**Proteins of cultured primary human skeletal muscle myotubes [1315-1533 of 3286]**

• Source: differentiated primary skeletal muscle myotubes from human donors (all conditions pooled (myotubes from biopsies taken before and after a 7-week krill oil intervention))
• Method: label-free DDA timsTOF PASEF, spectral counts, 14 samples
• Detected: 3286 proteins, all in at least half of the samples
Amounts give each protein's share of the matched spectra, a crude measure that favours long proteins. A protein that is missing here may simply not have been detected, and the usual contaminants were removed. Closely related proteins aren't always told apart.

| rank | gene | protein name | abundance (ppm) | detected in |
| --- | --- | --- | --- | --- |
| 1315 | ELAVL1 | ELAV-like protein 1 | 220 | 14/14 |
| 1316 | RPL32 | Large ribosomal subunit protein eL32 | 220 | 14/14 |
| 1317 | PPFIBP1 | Liprin-beta-1 | 220 | 14/14 |
| 1318 | SNRPE | Small nuclear ribonucleoprotein E | 220 | 14/14 |
| 1319 | RAB22A | Ras-related protein Rab-22A | 220 | 14/14 |
| 1320 | CRYBG1 | Beta/gamma crystallin domain-containing protein 1 | 220 | 11/14 |
| 1321 | LNPEP | Leucyl-cystinyl aminopeptidase | 220 | 13/14 |
| 1322 | DLG1 | Disks large homolog 1 | 220 | 14/14 |
| 1323 | PFDN5 | Prefoldin subunit 5 | 220 | 14/14 |
| 1324 | PRRC1 | Protein PRRC1 | 220 | 14/14 |
| 1325 | COX6B1 | Cytochrome c oxidase subunit 6B1 | 220 | 14/14 |
| 1326 | FSTL1 | Follistatin-related protein 1 | 220 | 14/14 |
| 1327 | NAXD | ATP-dependent (S)-NAD(P)H-hydrate dehydratase | 220 | 14/14 |
| 1328 | EML4 | Echinoderm microtubule-associated protein-like 4 | 220 | 14/14 |
| 1329 | SF3A1 | Splicing factor 3A subunit 1 | 220 | 14/14 |
| 1330 | SUN2 | SUN domain-containing protein 2 | 220 | 14/14 |
| 1331 | GIGYF2 | GRB10-interacting GYF protein 2 | 220 | 14/14 |
| 1332 | CARM1 | Histone-arginine methyltransferase CARM1 | 220 | 14/14 |
| 1333 | RABGGTA | Geranylgeranyl transferase type-2 subunit alpha | 220 | 14/14 |
| 1334 | TMED9 | Transmembrane emp24 domain-containing protein 9 | 220 | 14/14 |
| 1335 | ETF1 | Eukaryotic peptide chain release factor subunit 1 | 220 | 14/14 |
| 1336 | MMP2 | 72 kDa type IV collagenase | 220 | 14/14 |
| 1337 | PTX3 | Pentraxin-related protein PTX3 | 210 | 13/14 |
| 1338 | WDR44 | WD repeat-containing protein 44 | 210 | 14/14 |
| 1339 | IDH3B | Isocitrate dehydrogenase [NAD] subunit beta, mitochondrial | 210 | 14/14 |
| 1340 | RPL22 | Large ribosomal subunit protein eL22 | 210 | 14/14 |
| 1341 | MICAL1 | [F-actin]-monooxygenase MICAL1 | 210 | 14/14 |
| 1342 | C11orf68 | UPF0696 protein C11orf68 | 210 | 14/14 |
| 1343 | SKIC8 | Superkiller complex protein 8 | 210 | 13/14 |
| 1344 | ERH | Enhancer of rudimentary homolog | 210 | 14/14 |
| 1345 | SNTB2 | Beta-2-syntrophin | 210 | 14/14 |
| 1346 | PSME3 | Proteasome activator complex subunit 3 | 210 | 14/14 |
| 1347 | PSMD8 | 26S proteasome non-ATPase regulatory subunit 8 | 210 | 14/14 |
| 1348 | CRK | Adapter molecule crk | 210 | 14/14 |
| 1349 | DNAJC3 | DnaJ homolog subfamily C member 3 | 210 | 14/14 |
| 1350 | PRKAG1 | 5'-AMP-activated protein kinase subunit gamma-1 | 210 | 14/14 |
| 1351 | SF3B2 | Splicing factor 3B subunit 2 | 210 | 12/14 |
| 1352 | RETSAT | All-trans-retinol 13,14-reductase | 210 | 14/14 |
| 1353 | GUK1 | Guanylate kinase | 210 | 14/14 |
| 1354 | STK39 | STE20/SPS1-related proline-alanine-rich protein kinase | 210 | 13/14 |
| 1355 | ARF3 | ADP-ribosylation factor 3 | 210 | 14/14 |
| 1356 | ARHGEF7 | Rho guanine nucleotide exchange factor 7 | 210 | 14/14 |
| 1357 | FUS | RNA-binding protein FUS | 210 | 14/14 |
| 1358 | PITPNA | Phosphatidylinositol transfer protein alpha isoform | 210 | 14/14 |
| 1359 | ROCK2 | Rho-associated protein kinase 2 | 210 | 14/14 |
| 1360 | BAX | Apoptosis regulator BAX | 210 | 14/14 |
| 1361 | HRAS | GTPase HRas | 210 | 14/14 |
| 1362 | RIC8A | Chaperone Ric-8A | 210 | 14/14 |
| 1363 | PSMB7 | Proteasome subunit beta type-7 | 210 | 14/14 |
| 1364 | NLN | Neurolysin, mitochondrial | 210 | 14/14 |
| 1365 | SEC24B | Protein transport protein Sec24B | 210 | 14/14 |
| 1366 | MAGED2 | Melanoma-associated antigen D2 | 210 | 14/14 |
| 1367 | RAB18 | Ras-related protein Rab-18 | 210 | 14/14 |
| 1368 | UBXN4 | UBX domain-containing protein 4 | 210 | 14/14 |
| 1369 | ARAP1 | Arf-GAP with Rho-GAP domain, ANK repeat and PH domain-containing protein 1 | 210 | 14/14 |
| 1370 | CTPS1 | CTP synthase 1 | 210 | 14/14 |
| 1371 | LNPK | Endoplasmic reticulum junction formation protein lunapark | 210 | 13/14 |
| 1372 | CYC1 | Cytochrome c1, heme protein, mitochondrial | 210 | 14/14 |
| 1373 | SIL1 | Nucleotide exchange factor SIL1 | 210 | 14/14 |
| 1374 | HNRNPH2 | Heterogeneous nuclear ribonucleoprotein H2 | 210 | 14/14 |
| 1375 | XIRP1 | Xin actin-binding repeat-containing protein 1 | 210 | 7/14 |
| 1376 | NCBP1 | Nuclear cap-binding protein subunit 1 | 210 | 11/14 |
| 1377 | CALM1 | Calmodulin-1 | 210 | 14/14 |
| 1378 | SCYL1 | N-terminal kinase-like protein | 210 | 14/14 |
| 1379 | TBL2 | Transducin beta-like protein 2 | 210 | 14/14 |
| 1380 | SNRPD2 | Small nuclear ribonucleoprotein Sm D2 | 210 | 13/14 |
| 1381 | PSMA3 | Proteasome subunit alpha type-3 | 210 | 14/14 |
| 1382 | ATP6V1H | V-type proton ATPase subunit H | 210 | 14/14 |
| 1383 | LACTB | Serine beta-lactamase-like protein LACTB, mitochondrial | 210 | 14/14 |
| 1384 | COX5B | Cytochrome c oxidase subunit 5B, mitochondrial | 210 | 14/14 |
| 1385 | TMEM33 | Transmembrane protein 33 | 210 | 14/14 |
| 1386 | PMPCA | Mitochondrial-processing peptidase subunit alpha | 210 | 14/14 |
| 1387 | NDUFV2 | NADH dehydrogenase [ubiquinone] flavoprotein 2, mitochondrial | 210 | 14/14 |
| 1388 | RPL11 | Large ribosomal subunit protein uL5 | 210 | 14/14 |
| 1389 | PRRC2C | Protein PRRC2C | 210 | 13/14 |
| 1390 | AMPD2 | AMP deaminase 2 | 210 | 14/14 |
| 1391 | NDUFA9 | NADH dehydrogenase [ubiquinone] 1 alpha subcomplex subunit 9, mitochondrial | 210 | 13/14 |
| 1392 | ASNS | Asparagine synthetase [glutamine-hydrolyzing] | 210 | 12/14 |
| 1393 | MBOAT7 | Membrane-bound acylglycerophosphatidylinositol O-acyltransferase MBOAT7 | 210 | 14/14 |
| 1394 | DIS3 | Exosome complex exonuclease RRP44 | 210 | 13/14 |
| 1395 | LSM12 | Protein LSM12 | 210 | 14/14 |
| 1396 | SGTA | Small glutamine-rich tetratricopeptide repeat-containing protein alpha | 210 | 14/14 |
| 1397 | SSBP1 | Single-stranded DNA-binding protein, mitochondrial | 200 | 14/14 |
| 1398 | SRP14 | Signal recognition particle 14 kDa protein | 200 | 14/14 |
| 1399 | PPP1R21 | Protein phosphatase 1 regulatory subunit 21 | 200 | 12/14 |
| 1400 | SH3BGRL3 | SH3 domain-binding glutamic acid-rich-like protein 3 | 200 | 14/14 |
| 1401 | DDRGK1 | DDRGK domain-containing protein 1 | 200 | 14/14 |
| 1402 | UBA7 | Ubiquitin-like modifier-activating enzyme 7 | 200 | 12/14 |
| 1403 | NIPSNAP1 | Protein NipSnap homolog 1 | 200 | 14/14 |
| 1404 | RAB1B | Ras-related protein Rab-1B | 200 | 14/14 |
| 1405 | TRIP12 | E3 ubiquitin-protein ligase TRIP12 | 200 | 14/14 |
| 1406 | MICOS13 | MICOS complex subunit MIC13 | 200 | 14/14 |
| 1407 | HNRNPF | Heterogeneous nuclear ribonucleoprotein F | 200 | 14/14 |
| 1408 | MAP4K4 | Mitogen-activated protein kinase kinase kinase kinase 4 | 200 | 13/14 |
| 1409 | TBK1 | Serine/threonine-protein kinase TBK1 | 200 | 14/14 |
| 1410 | DENND10 | DENN domain-containing protein 10 | 200 | 14/14 |
| 1411 | RPS27L | Ribosomal protein eS27-like | 200 | 14/14 |
| 1412 | H3C1 | Histone H3.1 | 200 | 14/14 |
| 1413 | SORD | Sorbitol dehydrogenase | 200 | 14/14 |
| 1414 | EXOC8 | Exocyst complex component 8 | 200 | 11/14 |
| 1415 | LGALS3BP | Galectin-3-binding protein | 200 | 14/14 |
| 1416 | CAVIN2 | Caveolae-associated protein 2 | 200 | 14/14 |
| 1417 | PTK7 | Inactive tyrosine-protein kinase 7 | 200 | 11/14 |
| 1418 | PGM2 | Phosphopentomutase | 200 | 13/14 |
| 1419 | PDLIM4 | PDZ and LIM domain protein 4 | 200 | 13/14 |
| 1420 | NDUFS2 | NADH dehydrogenase [ubiquinone] iron-sulfur protein 2, mitochondrial | 200 | 14/14 |
| 1421 | SUGT1 | Protein SGT1 homolog | 200 | 14/14 |
| 1422 | SAE1 | SUMO-activating enzyme subunit 1 | 200 | 14/14 |
| 1423 | TATDN1 | Deoxyribonuclease TATDN1 | 200 | 14/14 |
| 1424 | FKBP5 | Peptidyl-prolyl cis-trans isomerase FKBP5 | 200 | 14/14 |
| 1425 | CAPRIN1 | Caprin-1 | 200 | 14/14 |
| 1426 | ABLIM3 | Actin-binding LIM protein 3 | 200 | 11/14 |
| 1427 | ITGA2 | Integrin alpha-2 | 200 | 13/14 |
| 1428 | VAPB | Vesicle-associated membrane protein-associated protein B/C | 200 | 14/14 |
| 1429 | EMG1 | Ribosomal RNA small subunit methyltransferase NEP1 | 200 | 13/14 |
| 1430 | EIF3J | Eukaryotic translation initiation factor 3 subunit J | 200 | 14/14 |
| 1431 | GSTM1 | Glutathione S-transferase Mu 1 | 200 | 12/14 |
| 1432 | SLC12A4 | Solute carrier family 12 member 4 | 200 | 14/14 |
| 1433 | GPX1 | Glutathione peroxidase 1 | 200 | 14/14 |
| 1434 | COA6 | Cytochrome c oxidase assembly factor 6 homolog | 200 | 14/14 |
| 1435 | COL5A2 | Collagen alpha-2(V) chain | 200 | 11/14 |
| 1436 | PACSIN2 | Protein kinase C and casein kinase substrate in neurons protein 2 | 200 | 14/14 |
| 1437 | NUTF2 | Nuclear transport factor 2 | 200 | 14/14 |
| 1438 | KYAT3 | Kynurenine--oxoglutarate transaminase 3 | 200 | 13/14 |
| 1439 | BLVRA | Biliverdin reductase A | 200 | 14/14 |
| 1440 | TNPO3 | Transportin-3 | 200 | 14/14 |
| 1441 | SPTLC1 | Serine palmitoyltransferase 1 | 200 | 14/14 |
| 1442 | PSMD10 | 26S proteasome non-ATPase regulatory subunit 10 | 200 | 14/14 |
| 1443 | CMBL | Carboxymethylenebutenolidase homolog | 200 | 14/14 |
| 1444 | ATP1B3 | Sodium/potassium-transporting ATPase subunit beta-3 | 190 | 14/14 |
| 1445 | SLC44A1 | Choline transporter-like protein 1 | 190 | 12/14 |
| 1446 | PELP1 | Proline-, glutamic acid- and leucine-rich protein 1 | 190 | 14/14 |
| 1447 | PCCA | Propionyl-CoA carboxylase alpha chain, mitochondrial | 190 | 13/14 |
| 1448 | PPP1R18 | Phostensin | 190 | 14/14 |
| 1449 | PDCD6 | Programmed cell death protein 6 | 190 | 14/14 |
| 1450 | CDC5L | Cell division cycle 5-like protein | 190 | 11/14 |
| 1451 | DHRS7B | Dehydrogenase/reductase SDR family member 7B | 190 | 14/14 |
| 1452 | RPS13 | Small ribosomal subunit protein uS15 | 190 | 14/14 |
| 1453 | PI4K2A | Phosphatidylinositol 4-kinase type 2-alpha | 190 | 14/14 |
| 1454 | ACOT13 | Acyl-coenzyme A thioesterase 13 | 190 | 14/14 |
| 1455 | ERGIC1 | Endoplasmic reticulum-Golgi intermediate compartment protein 1 | 190 | 14/14 |
| 1456 | GIT2 | ARF GTPase-activating protein GIT2 | 190 | 14/14 |
| 1457 | ACIN1 | Apoptotic chromatin condensation inducer in the nucleus | 190 | 13/14 |
| 1458 | RAPH1 | Ras-associated and pleckstrin homology domains-containing protein 1 | 190 | 12/14 |
| 1459 | APPL2 | DCC-interacting protein 13-beta | 190 | 13/14 |
| 1460 | SARS2 | Serine--tRNA ligase, mitochondrial | 190 | 14/14 |
| 1461 | GLRX3 | Glutaredoxin-3 | 190 | 14/14 |
| 1462 | FABP3 | Fatty acid-binding protein, heart | 190 | 14/14 |
| 1463 | MTPN | Myotrophin | 190 | 14/14 |
| 1464 | CHP1 | Calcineurin B homologous protein 1 | 190 | 14/14 |
| 1465 | AFG3L2 | Mitochondrial inner membrane m-AAA protease component AFG3L2 | 190 | 14/14 |
| 1466 | STAM | Signal transducing adapter molecule 1 | 190 | 14/14 |
| 1467 | EIF1 | Eukaryotic translation initiation factor 1 | 190 | 14/14 |
| 1468 | S100A4 | Protein S100-A4 | 190 | 14/14 |
| 1469 | VPS26C | Vacuolar protein sorting-associated protein 26C | 190 | 14/14 |
| 1470 | VPS45 | Vacuolar protein sorting-associated protein 45 | 190 | 13/14 |
| 1471 | UBE2M | NEDD8-conjugating enzyme Ubc12 | 190 | 14/14 |
| 1472 | CSNK2A1 | Casein kinase II subunit alpha | 190 | 13/14 |
| 1473 | GALNS | N-acetylgalactosamine-6-sulfatase | 190 | 14/14 |
| 1474 | TMEM14C | Transmembrane protein 14C | 190 | 14/14 |
| 1475 | WDR77 | Methylosome protein WDR77 | 190 | 14/14 |
| 1476 | ATP2C1 | Calcium-transporting ATPase type 2C member 1 | 190 | 14/14 |
| 1477 | CYB5A | Cytochrome b5 | 190 | 14/14 |
| 1478 | MIF | Macrophage migration inhibitory factor | 190 | 14/14 |
| 1479 | LRPAP1 | Alpha-2-macroglobulin receptor-associated protein | 190 | 14/14 |
| 1480 | ABHD14B | Putative protein-lysine deacylase ABHD14B | 190 | 14/14 |
| 1481 | CRABP2 | Cellular retinoic acid-binding protein 2 | 190 | 10/14 |
| 1482 | NAA15 | N-alpha-acetyltransferase 15, NatA auxiliary subunit | 190 | 14/14 |
| 1483 | MAN2A1 | Alpha-mannosidase 2 | 190 | 14/14 |
| 1484 | DCXR | L-xylulose reductase | 190 | 14/14 |
| 1485 | EXOC1 | Exocyst complex component 1 | 190 | 14/14 |
| 1486 | EPS15L1 | Epidermal growth factor receptor substrate 15-like 1 | 190 | 14/14 |
| 1487 | ITGB3 | Integrin beta-3 | 190 | 11/14 |
| 1488 | NTMT1 | N-terminal Xaa-Pro-Lys N-methyltransferase 1 | 190 | 14/14 |
| 1489 | HSPB7 | Heat shock protein beta-7 | 190 | 14/14 |
| 1490 | KPNA2 | Importin subunit alpha-1 | 190 | 13/14 |
| 1491 | STXBP3 | Syntaxin-binding protein 3 | 190 | 14/14 |
| 1492 | VPS18 | Vacuolar protein sorting-associated protein 18 homolog | 190 | 14/14 |
| 1493 | RANBP1 | Ran-specific GTPase-activating protein | 190 | 14/14 |
| 1494 | STUB1 | E3 ubiquitin-protein ligase CHIP | 190 | 14/14 |
| 1495 | ALDOC | Fructose-bisphosphate aldolase C | 190 | 14/14 |
| 1496 | ADRM1 | Proteasomal ubiquitin receptor ADRM1 | 190 | 14/14 |
| 1497 | Q6ZSR9 | Uncharacterized protein FLJ45252 | 190 | 14/14 |
| 1498 | ACADS | Short-chain specific acyl-CoA dehydrogenase, mitochondrial | 190 | 14/14 |
| 1499 | BIN1 | Myc box-dependent-interacting protein 1 | 190 | 14/14 |
| 1500 | RAB11FIP5 | Rab11 family-interacting protein 5 | 190 | 14/14 |
| 1501 | NCEH1 | Neutral cholesterol ester hydrolase 1 | 190 | 13/14 |
| 1502 | USP47 | Ubiquitin carboxyl-terminal hydrolase 47 | 190 | 14/14 |
| 1503 | ABRAXAS2 | BRISC complex subunit Abraxas 2 | 190 | 14/14 |
| 1504 | GMPPB | Mannose-1-phosphate guanylyltransferase catalytic subunit beta | 190 | 14/14 |
| 1505 | AKT1 | RAC-alpha serine/threonine-protein kinase | 190 | 14/14 |
| 1506 | GPD1L | Glycerol-3-phosphate dehydrogenase 1-like protein | 190 | 14/14 |
| 1507 | TSN | Translin | 190 | 14/14 |
| 1508 | TKFC | Triokinase/FMN cyclase | 190 | 11/14 |
| 1509 | ALG5 | Dolichyl-phosphate beta-glucosyltransferase | 190 | 14/14 |
| 1510 | HINT2 | Adenosine 5'-monophosphoramidase HINT2 | 190 | 14/14 |
| 1511 | TNXB | Tenascin-X | 190 | 11/14 |
| 1512 | MARCKS | Myristoylated alanine-rich C-kinase substrate | 190 | 14/14 |
| 1513 | VPS28 | Vacuolar protein sorting-associated protein 28 homolog | 190 | 14/14 |
| 1514 | PRUNE2 | Protein prune homolog 2 | 190 | 14/14 |
| 1515 | SF1 | Splicing factor 1 | 190 | 14/14 |
| 1516 | IAH1 | Isoamyl acetate-hydrolyzing esterase 1 homolog | 190 | 14/14 |
| 1517 | VPS51 | Vacuolar protein sorting-associated protein 51 homolog | 190 | 14/14 |
| 1518 | GCDH | Glutaryl-CoA dehydrogenase, mitochondrial | 190 | 14/14 |
| 1519 | STXBP5 | Syntaxin-binding protein 5 | 190 | 13/14 |
| 1520 | PLEKHO2 | Pleckstrin homology domain-containing family O member 2 | 190 | 14/14 |
| 1521 | RAD50 | DNA repair protein RAD50 | 190 | 12/14 |
| 1522 | PTDSS1 | Phosphatidylserine synthase 1 | 190 | 14/14 |
| 1523 | GLIPR2 | Golgi-associated plant pathogenesis-related protein 1 | 190 | 14/14 |
| 1524 | MAP2K2 | Dual specificity mitogen-activated protein kinase kinase 2 | 190 | 14/14 |
| 1525 | EXOC7 | Exocyst complex component 7 | 180 | 14/14 |
| 1526 | TMT1A | Thiol S-methyltransferase TMT1A | 180 | 14/14 |
| 1527 | ST13 | Hsc70-interacting protein | 180 | 14/14 |
| 1528 | ARMCX1 | Armadillo repeat-containing X-linked protein 1 | 180 | 14/14 |
| 1529 | ATP5MK | ATP synthase F(0) complex subunit k, mitochondrial | 180 | 14/14 |
| 1530 | BROX | BRO1 domain-containing protein BROX | 180 | 14/14 |
| 1531 | MMAA | Methylmalonic aciduria type A protein, mitochondrial | 180 | 14/14 |
| 1532 | GJA1 | Gap junction alpha-1 protein | 180 | 13/14 |
| 1533 | SNRPD1 | Small nuclear ribonucleoprotein Sm D1 | 180 | 14/14 |